== rmlA Glucose-1-phosphate thymidylyltransferase, Pseudomonas aeruginosa ==

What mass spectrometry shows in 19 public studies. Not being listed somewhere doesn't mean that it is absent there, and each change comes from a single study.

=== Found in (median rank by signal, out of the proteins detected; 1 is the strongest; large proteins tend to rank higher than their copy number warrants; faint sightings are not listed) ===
* pellicle biofilm: rank 210 of 1800 (1 study)
* cultured cells (Pseudomonas aeruginosa with Pseudomonas phage phiKZ): rank 360 of 3000 (2 studies, 320 to 390)
* cultured cells: rank 380 of 2800 (13 studies, middle half 320 to 520)
* cultured cells (Pseudomonas aeruginosa with Pseudomonas phage WCHPA-P1): rank 470 of 3400 (1 study)
* intracellular in epithelial cells (Pseudomonas aeruginosa with Homo sapiens): rank 1100 of 4200 (1 study)

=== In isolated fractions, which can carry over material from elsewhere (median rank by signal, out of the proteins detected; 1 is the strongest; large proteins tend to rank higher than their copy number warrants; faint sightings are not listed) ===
* cultured cells, extracellular vesicles: rank 360 of 1500 (2 studies, 320 to 400)
* cultured cells, soluble fraction: rank 470 of 2200 (1 study)

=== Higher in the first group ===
* Pseudomonas aeruginosa PA14 cultures; GcL lactonase vs inactive SsoPox 5A8: 7.2-fold (n=4)
* Pseudomonas aeruginosa clinical isolate LESB58 grown in cation-adjusted Mueller-Hinton broth; hydrogen peroxide (2 h) vs untreated 2 h control: 1.5-fold (n=4)

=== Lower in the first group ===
* Pseudomonas aeruginosa UCBPP-PA14 cells in MOPS minimal medium; nutrient-replete growth vs 48 h nitrogen starvation: 3.6-fold (n=4)